**Proteome of an untreated patient-derived human glioblastoma cell culture (rows 1–351 of 3165)**

These cells came from surgically removed glioblastoma tissue. The tumour fragments were dispersed and grown for a small number of passages in serum-containing medium. Whole-cell lysates were digested with trypsin and analysed by label-free mass spectrometry, with protein amounts estimated from spectral counts normalised to protein length. This untreated culture is the baseline for a study of how glioblastoma cells respond to type I interferons, which can protect tumour cells against oncolytic viruses.

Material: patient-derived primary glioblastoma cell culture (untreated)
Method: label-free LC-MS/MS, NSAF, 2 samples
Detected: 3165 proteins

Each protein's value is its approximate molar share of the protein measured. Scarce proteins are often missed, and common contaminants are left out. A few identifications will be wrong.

Vimentin (VIM): 44000 ppm
Histone H4 (H4C1): 39000 ppm
Glial fibrillary acidic protein (GFAP): 29000 ppm
Actin, cytoplasmic 1 (ACTB): 27000 ppm
Histone H2B type 1-C/E/F/G/I (H2BC4): 21000 ppm
Histone H2A type 1-A (H2AC1): 16000 ppm
Glyceraldehyde-3-phosphate dehydrogenase (GAPDH): 12000 ppm
Tubulin beta chain (TUBB): 7800 ppm
Tubulin alpha-1B chain (TUBA1B): 7300 ppm
60 kDa heat shock protein, mitochondrial (HSPD1): 5900 ppm
Pyruvate kinase PKM (PKM): 5500 ppm
Cathepsin D (CTSD): 5400 ppm
Peptidyl-prolyl cis-trans isomerase A (PPIA): 5000 ppm
ATP synthase F(1) complex subunit beta, mitochondrial (ATP5F1B): 4700 ppm
Alpha-crystallin B chain (CRYAB): 4700 ppm
Calreticulin (CALR): 4700 ppm
Elongation factor 1-alpha 1 (EEF1A1): 4500 ppm
Calumenin (CALU): 4300 ppm
Malate dehydrogenase, mitochondrial (MDH2): 3500 ppm
Peroxiredoxin-6 (PRDX6): 3400 ppm
Heterogeneous nuclear ribonucleoproteins A2/B1 (HNRNPA2B1): 3400 ppm
ATP synthase F(1) complex subunit alpha, mitochondrial (ATP5F1A): 3400 ppm
Alpha-actinin-4 (ACTN4): 3400 ppm
Non-selective voltage-gated ion channel VDAC1 (VDAC1): 2900 ppm
10 kDa heat shock protein, mitochondrial (HSPE1): 2900 ppm
Galectin-1 (LGALS1): 2900 ppm
Endoplasmic reticulum chaperone BiP (HSPA5): 2800 ppm
Nucleophosmin (NPM1): 2700 ppm
Complement component 1 Q subcomponent-binding protein, mitochondrial (C1QBP): 2600 ppm
Nestin (NES): 2500 ppm
Protein S100-A10 (S100A10): 2500 ppm
Protein disulfide-isomerase (P4HB): 2500 ppm
Histone H3.1t (H3-4): 2500 ppm
Guanine nucleotide-binding protein G(I)/G(S)/G(O) subunit gamma-12 (GNG12): 2400 ppm
Peptidyl-prolyl cis-trans isomerase B (PPIB): 2300 ppm
Stress-70 protein, mitochondrial (HSPA9): 2300 ppm
Calnexin (CANX): 2200 ppm
Cytochrome c (CYCS): 2200 ppm
Heterogeneous nuclear ribonucleoprotein K (HNRNPK): 2200 ppm
Putative annexin A2-like protein (ANXA2P2): 2200 ppm
14-3-3 protein zeta/delta (YWHAZ): 2200 ppm
Heterogeneous nuclear ribonucleoprotein A1 (HNRNPA1): 2200 ppm
ADP/ATP translocase 2 (SLC25A5): 2100 ppm
Prelamin-A/C (LMNA): 2100 ppm
Protein disulfide-isomerase A3 (PDIA3): 2000 ppm
Large ribosomal subunit protein P2 (RPLP2): 2000 ppm
Alpha-enolase (ENO1): 1900 ppm
Ubiquitin-ribosomal protein eS31 fusion protein (RPS27A): 1800 ppm
Fructose-bisphosphate aldolase A (ALDOA): 1800 ppm
Cofilin-1 (CFL1): 1700 ppm
Cytochrome c oxidase subunit 2 (MT-CO2): 1700 ppm
Heat shock cognate 71 kDa protein (HSPA8): 1700 ppm
Endoplasmin (HSP90B1): 1700 ppm
Elongation factor Tu, mitochondrial (TUFM): 1600 ppm
Prohibitin 1 (PHB1): 1600 ppm
Transitional endoplasmic reticulum ATPase (VCP): 1500 ppm
Membrane-associated progesterone receptor component 1 (PGRMC1): 1500 ppm
Peroxiredoxin-1 (PRDX1): 1500 ppm
Ras-related protein Rab-7a (RAB7A): 1500 ppm
Serpin H1 (SERPINH1): 1400 ppm
Moesin (MSN): 1400 ppm
Protein disulfide-isomerase A4 (PDIA4): 1400 ppm
Superoxide dismutase [Cu-Zn] (SOD1): 1400 ppm
Neutral alpha-glucosidase AB (GANAB): 1400 ppm
14-3-3 protein epsilon (YWHAE): 1400 ppm
Reticulon-4 (RTN4): 1400 ppm
Reticulocalbin-1 (RCN1): 1300 ppm
Nucleoside diphosphate kinase B (NME2): 1300 ppm
ATP synthase peripheral stalk subunit d, mitochondrial (ATP5PD): 1300 ppm
Cytochrome c oxidase subunit 6B1 (COX6B1): 1300 ppm
Annexin A5 (ANXA5): 1300 ppm
Profilin-1 (PFN1): 1200 ppm
Ragulator complex protein LAMTOR5 (LAMTOR5): 1200 ppm
Cytoskeleton-associated protein 4 (CKAP4): 1200 ppm
Glutathione S-transferase P (GSTP1): 1200 ppm
Neuromodulin (GAP43): 1200 ppm
Solute carrier family 25 member 3 (SLC25A3): 1200 ppm
Tropomyosin beta chain (TPM2): 1200 ppm
Ubiquitin carboxyl-terminal hydrolase isozyme L1 (UCHL1): 1200 ppm
Triosephosphate isomerase (TPI1): 1200 ppm
3-ketoacyl-CoA thiolase, mitochondrial (ACAA2): 1200 ppm
Large ribosomal subunit protein uL11 (RPL12): 1200 ppm
Filamin-A (FLNA): 1200 ppm
Small ribosomal subunit protein uS8 (RPS15A): 1200 ppm
3-hydroxyacyl-CoA dehydrogenase type-2 (HSD17B10): 1100 ppm
Myosin light polypeptide 6 (MYL6): 1100 ppm
Small ribosomal subunit protein uS19 (RPS15): 1100 ppm
Brain acid soluble protein 1 (BASP1): 1100 ppm
Cell division control protein 42 homolog (CDC42): 1100 ppm
Annexin A1 (ANXA1): 1100 ppm
Myristoylated alanine-rich C-kinase substrate (MARCKS): 1100 ppm
Small ribosomal subunit protein eS7 (RPS7): 1100 ppm
Heterogeneous nuclear ribonucleoprotein A3 (HNRNPA3): 1100 ppm
Polypyrimidine tract-binding protein 1 (PTBP1): 1100 ppm
Thioredoxin (TXN): 1100 ppm
Protein disulfide-isomerase A6 (PDIA6): 1100 ppm
Heterogeneous nuclear ribonucleoprotein L (HNRNPL): 1100 ppm
Acetyl-CoA acetyltransferase, mitochondrial (ACAT1): 1000 ppm
Trifunctional enzyme subunit alpha, mitochondrial (HADHA): 1000 ppm
Small nuclear ribonucleoprotein Sm D2 (SNRPD2): 1000 ppm
Transforming protein RhoA (RHOA): 1000 ppm
Caldesmon (CALD1): 1000 ppm
Non-histone chromosomal protein HMG-14 (HMGN1): 1000 ppm
Small ribosomal subunit protein uS15 (RPS13): 1000 ppm
Dolichyl-diphosphooligosaccharide--protein glycosyltransferase subunit 1 (RPN1): 1000 ppm
GTP:AMP phosphotransferase AK3, mitochondrial (AK3): 1000 ppm
Dihydropyrimidinase-related protein 2 (DPYSL2): 1000 ppm
NADH-cytochrome b5 reductase 3 (CYB5R3): 1000 ppm
14-3-3 protein eta (YWHAH): 990 ppm
Interleukin enhancer-binding factor 2 (ILF2): 980 ppm
Heterogeneous nuclear ribonucleoprotein U (HNRNPU): 970 ppm
ADP-ribosylation factor 1 (ARF1): 970 ppm
Prosaposin (PSAP): 960 ppm
Dynein light chain 1, cytoplasmic (DYNLL1): 960 ppm
Thioredoxin-dependent peroxide reductase, mitochondrial (PRDX3): 960 ppm
Aspartate aminotransferase, mitochondrial (GOT2): 940 ppm
Tropomyosin alpha-4 chain (TPM4): 940 ppm
Transgelin-2 (TAGLN2): 940 ppm
Ras-related protein Rab-14 (RAB14): 940 ppm
Heterogeneous nuclear ribonucleoprotein M (HNRNPM): 930 ppm
L-lactate dehydrogenase A chain (LDHA): 930 ppm
Barrier-to-autointegration factor (BANF1): 930 ppm
Prohibitin-2 (PHB2): 930 ppm
Eukaryotic initiation factor 4A-I (EIF4A1): 930 ppm
Glucosidase 2 subunit beta (PRKCSH): 930 ppm
Cytochrome b5 type B (CYB5B): 920 ppm
Glutathione S-transferase kappa 1 (GSTK1): 920 ppm
High mobility group protein HMG-I/HMG-Y (HMGA1): 920 ppm
Splicing factor, proline- and glutamine-rich (SFPQ): 920 ppm
Transketolase (TKT): 910 ppm
Protein canopy homolog 2 (CNPY2): 910 ppm
T-complex protein 1 subunit beta (CCT2): 900 ppm
Ras-related protein Rab-2A (RAB2A): 900 ppm
Y-box-binding protein 1 (YBX1): 900 ppm
Histone H1.2 (H1-2): 900 ppm
B-cell receptor-associated protein 31 (BCAP31): 890 ppm
ATP synthase peripheral stalk subunit F6, mitochondrial (ATP5PF): 880 ppm
Heat shock protein beta-1 (HSPB1): 880 ppm
Large ribosomal subunit protein uL6 (RPL9): 880 ppm
MICOS complex subunit MIC60 (IMMT): 870 ppm
Non-selective voltage-gated ion channel VDAC2 (VDAC2): 870 ppm
Clathrin heavy chain 1 (CLTC): 870 ppm
Endoplasmic reticulum resident protein 29 (ERP29): 860 ppm
Ras GTPase-activating protein-binding protein 1 (G3BP1): 860 ppm
Peroxiredoxin-2 (PRDX2): 850 ppm
14-3-3 protein theta (YWHAQ): 850 ppm
Small ribosomal subunit protein eS17 (RPS17): 850 ppm
Cytochrome c oxidase copper chaperone (COX17): 850 ppm
Parkinson disease protein 7 (PARK7): 840 ppm
ATPase inhibitor, mitochondrial (ATP5IF1): 840 ppm
ATP synthase peripheral stalk subunit OSCP, mitochondrial (ATP5PO): 840 ppm
Non-POU domain-containing octamer-binding protein (NONO): 840 ppm
Small ribosomal subunit protein RACK1 (RACK1): 840 ppm
Hypoxia up-regulated protein 1 (HYOU1): 830 ppm
Microtubule-associated protein 1B (MAP1B): 830 ppm
Adenosine 5'-monophosphoramidase HINT2 (HINT2): 820 ppm
OCIA domain-containing protein 2 (OCIAD2): 820 ppm
Thioredoxin domain-containing protein 5 (TXNDC5): 820 ppm
Small ribosomal subunit protein eS19 (RPS19): 820 ppm
Small ribosomal subunit protein uS2 (RPSA): 810 ppm
Myosin-9 (MYH9): 810 ppm
Cathepsin B (CTSB): 810 ppm
Citrate synthase, mitochondrial (CS): 810 ppm
Small ribosomal subunit protein uS4 (RPS9): 810 ppm
Acyl-CoA-binding protein (DBI): 810 ppm
Phosphatidylethanolamine-binding protein 1 (PEBP1): 800 ppm
Fumarate hydratase, mitochondrial (FH): 800 ppm
Alpha-ketoglutarate dehydrogenase component 4 (KGD4): 800 ppm
Small ribosomal subunit protein eS12 (RPS12): 800 ppm
Dihydropyrimidinase-related protein 3 (DPYSL3): 800 ppm
Large ribosomal subunit protein eL27 (RPL27): 800 ppm
Enoyl-CoA hydratase, mitochondrial (ECHS1): 790 ppm
Small ribosomal subunit protein uS3 (RPS3): 790 ppm
Calmodulin-1 (CALM1): 790 ppm
Dolichyl-diphosphooligosaccharide--protein glycosyltransferase subunit 2 (RPN2): 790 ppm
Large ribosomal subunit protein uL30 (RPL7): 790 ppm
Small nuclear ribonucleoprotein Sm D3 (SNRPD3): 790 ppm
CD44 antigen (CD44): 790 ppm
X-ray repair cross-complementing protein 6 (XRCC6): 790 ppm
Ras-related protein Rab-5C (RAB5C): 780 ppm
GTP-binding nuclear protein Ran (RAN): 780 ppm
U6 snRNA-associated Sm-like protein LSm8 (LSM8): 780 ppm
Heat shock protein 75 kDa, mitochondrial (TRAP1): 780 ppm
Heat shock protein HSP 90-alpha A2 (HSP90AA2P): 780 ppm
Heterogeneous nuclear ribonucleoprotein Q (SYNCRIP): 770 ppm
Heat shock 70 kDa protein 1-like (HSPA1L): 770 ppm
Serine hydroxymethyltransferase, mitochondrial (SHMT2): 770 ppm
Multiple coagulation factor deficiency protein 2 (MCFD2): 770 ppm
Very long-chain specific acyl-CoA dehydrogenase, mitochondrial (ACADVL): 770 ppm
Cytochrome b-c1 complex subunit 1, mitochondrial (UQCRC1): 770 ppm
Ras-related protein Rab-10 (RAB10): 770 ppm
Vesicle-associated membrane protein-associated protein A (VAPA): 770 ppm
Large ribosomal subunit protein uL10 (RPLP0): 760 ppm
Eukaryotic translation initiation factor 5A-2 (EIF5A2): 760 ppm
Vesicle-associated membrane protein 3 (VAMP3): 760 ppm
Small ribosomal subunit protein uS13 (RPS18): 760 ppm
T-complex protein 1 subunit epsilon (CCT5): 760 ppm
T-complex protein 1 subunit alpha (TCP1): 760 ppm
Caveolin-1 (CAV1): 750 ppm
ADP/ATP translocase 3 (SLC25A6): 750 ppm
Heat shock protein HSP 90-alpha (HSP90AA1): 750 ppm
Serine/threonine-protein phosphatase PP1-beta catalytic subunit (PPP1CB): 750 ppm
Large ribosomal subunit protein uL22 (RPL17): 750 ppm
Transmembrane protein 43 (TMEM43): 750 ppm
Pyruvate dehydrogenase E1 component subunit beta, mitochondrial (PDHB): 750 ppm
Large ribosomal subunit protein eL15 (RPL15): 740 ppm
Large ribosomal subunit protein eL6 (RPL6): 740 ppm
Annexin A2 (ANXA2): 740 ppm
Acid ceramidase (ASAH1): 740 ppm
Cytochrome c oxidase subunit 4 isoform 1, mitochondrial (COX4I1): 740 ppm
ATP synthase F(0) complex subunit g, mitochondrial (ATP5MG): 740 ppm
Calcineurin B homologous protein 1 (CHP1): 740 ppm
Adenosine 5'-monophosphoramidase HINT1 (HINT1): 740 ppm
Non-selective voltage-gated ion channel VDAC3 (VDAC3): 740 ppm
Drebrin (DBN1): 730 ppm
Large ribosomal subunit protein uL4 (RPL4): 730 ppm
Tubulin-specific chaperone A (TBCA): 730 ppm
Heterogeneous nuclear ribonucleoprotein H (HNRNPH1): 730 ppm
Elongin-C (ELOC): 730 ppm
Cleavage and polyadenylation specificity factor subunit 5 (NUDT21): 730 ppm
Isocitrate dehydrogenase [NADP], mitochondrial (IDH2): 730 ppm
Ras-related protein Rab-11B (RAB11B): 730 ppm
Peroxiredoxin-5, mitochondrial (PRDX5): 730 ppm
Trifunctional enzyme subunit beta, mitochondrial (HADHB): 730 ppm
Putative ribosomal protein eS26-like (RPS26P11): 720 ppm
Glycerol-3-phosphate dehydrogenase, mitochondrial (GPD2): 720 ppm
F-actin-capping protein subunit alpha-2 (CAPZA2): 720 ppm
Signal peptidase complex subunit 1 (SPCS1): 720 ppm
Large ribosomal subunit protein eL8 (RPL7A): 720 ppm
Cytochrome b-c1 complex subunit 7 (UQCRB): 720 ppm
Superoxide dismutase [Mn], mitochondrial (SOD2): 720 ppm
T-complex protein 1 subunit gamma (CCT3): 720 ppm
SPARC (SPARC): 720 ppm
NADH dehydrogenase [ubiquinone] iron-sulfur protein 6, mitochondrial (NDUFS6): 720 ppm
Heterogeneous nuclear ribonucleoprotein H2 (HNRNPH2): 710 ppm
NADH dehydrogenase [ubiquinone] 1 alpha subcomplex subunit 5 (NDUFA5): 710 ppm
Small ribosomal subunit protein uS17 (RPS11): 710 ppm
L-lactate dehydrogenase B chain (LDHB): 700 ppm
Core histone macro-H2A.1 (MACROH2A1): 700 ppm
Heat shock 70 kDa protein 1A (HSPA1A): 700 ppm
Heterogeneous nuclear ribonucleoproteins C1/C2 (HNRNPC): 700 ppm
F-actin-capping protein subunit beta (CAPZB): 700 ppm
Large ribosomal subunit protein uL18 (RPL5): 700 ppm
T-complex protein 1 subunit eta (CCT7): 700 ppm
Electron transfer flavoprotein subunit alpha, mitochondrial (ETFA): 700 ppm
Myosin regulatory light polypeptide 9 (MYL9): 700 ppm
Cytochrome b-c1 complex subunit 2, mitochondrial (UQCRC2): 700 ppm
Large ribosomal subunit protein eL28 (RPL28): 700 ppm
Amino acid transporter heavy chain SLC3A2 (SLC3A2): 690 ppm
Small nuclear ribonucleoprotein Sm D1 (SNRPD1): 690 ppm
CD59 glycoprotein (CD59): 690 ppm
Cytochrome b-c1 complex subunit 8 (UQCRQ): 690 ppm
Peroxiredoxin-4 (PRDX4): 690 ppm
Synaptic vesicle membrane protein VAT-1 homolog (VAT1): 690 ppm
Large ribosomal subunit protein uL1 (RPL10A): 690 ppm
Large ribosomal subunit protein eL30 (RPL30): 690 ppm
Probable ATP-dependent RNA helicase DDX5 (DDX5): 690 ppm
Electron transfer flavoprotein subunit beta (ETFB): 690 ppm
Transcription intermediary factor 1-beta (TRIM28): 680 ppm
Nucleolin (NCL): 680 ppm
Mitochondrial import receptor subunit TOM5 homolog (TOMM5): 680 ppm
Plectin (PLEC): 680 ppm
Small ribosomal subunit protein uS9 (RPS16): 680 ppm
Neutral cholesterol ester hydrolase 1 (NCEH1): 680 ppm
ELAV-like protein 1 (ELAVL1): 680 ppm
ATP synthase peripheral stalk subunit b, mitochondrial (ATP5PB): 680 ppm
Heterogeneous nuclear ribonucleoprotein H3 (HNRNPH3): 680 ppm
Putative Ras-related protein Rab-1C (RAB1C): 670 ppm
Reticulocalbin-2 (RCN2): 670 ppm
Ras-related protein Rab-1A (RAB1A): 670 ppm
Small ribosomal subunit protein uS10 (RPS20): 670 ppm
Cytochrome b-c1 complex subunit 6, mitochondrial (UQCRH): 670 ppm
Guanine nucleotide-binding protein G(I)/G(S)/G(T) subunit beta-1 (GNB1): 660 ppm
Sodium/potassium-transporting ATPase subunit alpha-1 (ATP1A1): 660 ppm
Poly(rC)-binding protein 1 (PCBP1): 660 ppm
Glutaminase kidney isoform, mitochondrial (GLS): 660 ppm
T-complex protein 1 subunit delta (CCT4): 660 ppm
LIM domain and actin-binding protein 1 (LIMA1): 660 ppm
Cytochrome c oxidase subunit 5A, mitochondrial (COX5A): 650 ppm
Aconitate hydratase, mitochondrial (ACO2): 650 ppm
Elongation factor 2 (EEF2): 650 ppm
Alpha-actinin-1 (ACTN1): 650 ppm
Interleukin enhancer-binding factor 3 (ILF3): 650 ppm
Hydroxyacyl-coenzyme A dehydrogenase, mitochondrial (HADH): 650 ppm
Stress-induced-phosphoprotein 1 (STIP1): 650 ppm
Ras-related C3 botulinum toxin substrate 1 (RAC1): 650 ppm
Very-long-chain 3-oxoacyl-CoA reductase (HSD17B12): 640 ppm
Elongation factor 1-gamma (EEF1G): 640 ppm
Ras-related protein Rap-1b-like protein (RAP1BL): 640 ppm
Serum paraoxonase/arylesterase 2 (PON2): 640 ppm
Protein S100-A11 (S100A11): 640 ppm
Catenin beta-1 (CTNNB1): 630 ppm
Histone H1.5 (H1-5): 630 ppm
Mitochondrial carrier homolog 2 (MTCH2): 630 ppm
Cell cycle exit and neuronal differentiation protein 1 (CEND1): 630 ppm
Heat shock protein HSP 90-beta (HSP90AB1): 630 ppm
Astrocytic phosphoprotein PEA-15 (PEA15): 630 ppm
Ragulator complex protein LAMTOR1 (LAMTOR1): 630 ppm
Matrin-3 (MATR3): 630 ppm
Cytochrome c1, heme protein, mitochondrial (CYC1): 630 ppm
X-ray repair cross-complementing protein 5 (XRCC5): 630 ppm
Small ribosomal subunit protein eS27 (RPS27): 630 ppm
Large ribosomal subunit protein mL62 (MRPL58): 630 ppm
T-complex protein 1 subunit theta (CCT8): 620 ppm
Translocon-associated protein subunit delta (SSR4): 620 ppm
MICOS complex subunit MIC13 (MICOS13): 620 ppm
Epoxide hydrolase 1 (EPHX1): 620 ppm
Ragulator complex protein LAMTOR3 (LAMTOR3): 620 ppm
Beta-2-microglobulin (B2M): 620 ppm
Adipocyte plasma membrane-associated protein (APMAP): 610 ppm
Guanine nucleotide-binding protein G(I)/G(S)/G(O) subunit gamma-5 (GNG5): 610 ppm
14-3-3 protein beta/alpha (YWHAB): 610 ppm
Cytochrome b-c1 complex subunit 9 (UQCR10): 610 ppm
Septin-2 (SEPTIN2): 610 ppm
Dynein light chain 2, cytoplasmic (DYNLL2): 610 ppm
Mitochondrial import inner membrane translocase subunit Tim13 (TIMM13): 610 ppm
Lysosomal acid glucosylceramidase (GBA1): 610 ppm
2,4-dienoyl-CoA reductase [(3E)-enoyl-CoA-producing], mitochondrial (DECR1): 600 ppm
ATP-dependent RNA helicase A (DHX9): 600 ppm
Dolichyl-diphosphooligosaccharide--protein glycosyltransferase 48 kDa subunit (DDOST): 600 ppm
Galectin-3 (LGALS3): 600 ppm
Phosphoglycerate kinase 1 (PGK1): 600 ppm
THO complex subunit 4 (ALYREF): 600 ppm
Large ribosomal subunit protein uL2 (RPL8): 600 ppm
Microsomal glutathione S-transferase 1 (MGST1): 600 ppm
Thioredoxin reductase 1, cytoplasmic (TXNRD1): 600 ppm
NAD(P)H dehydrogenase [quinone] 1 (NQO1): 600 ppm
Small ribosomal subunit protein uS7 (RPS5): 600 ppm
Guanine nucleotide-binding protein G(i) subunit alpha-2 (GNAI2): 590 ppm
V-type proton ATPase subunit B, brain isoform (ATP6V1B2): 590 ppm
Leucine-rich repeat-containing protein 59 (LRRC59): 590 ppm
Ras-related protein Rab-31 (RAB31): 590 ppm
Myeloid-derived growth factor (MYDGF): 590 ppm
Tubulin beta-2A chain (TUBB2A): 590 ppm
Cytochrome c oxidase subunit 5B, mitochondrial (COX5B): 580 ppm
Small ribosomal subunit protein eS8 (RPS8): 580 ppm
Mitochondrial import receptor subunit TOM22 homolog (TOMM22): 580 ppm
Peptidyl-prolyl cis-trans isomerase FKBP2 (FKBP2): 580 ppm
Small ribosomal subunit protein eS6 (RPS6): 580 ppm
Protein ERGIC-53 (LMAN1): 570 ppm
Spectrin beta chain, non-erythrocytic 1 (SPTBN1): 570 ppm
Spectrin alpha chain, non-erythrocytic 1 (SPTAN1): 570 ppm
Small ribosomal subunit protein uS5 (RPS2): 570 ppm
Ras-related protein Rab-5A (RAB5A): 570 ppm
Cytochrome b-c1 complex subunit Rieske, mitochondrial (UQCRFS1): 570 ppm
Tropomyosin alpha-1 chain (TPM1): 570 ppm
Large ribosomal subunit protein uL16 (RPL10): 570 ppm
Alpha-2-macroglobulin receptor-associated protein (LRPAP1): 570 ppm
Lamin-B1 (LMNB1): 570 ppm
Small ribosomal subunit protein eS4, X isoform (RPS4X): 570 ppm
Large ribosomal subunit protein uL14 (RPL23): 570 ppm

Vimentin, glial fibrillary acidic protein and nestin rank among the most abundant proteins, which fits cells of astrocytic, glioma-like character. They sit alongside histones, cytoskeletal proteins, glycolytic enzymes and ER chaperones. Alpha-crystallin B, a small heat shock protein often high in astrocytic tumours, is also prominent.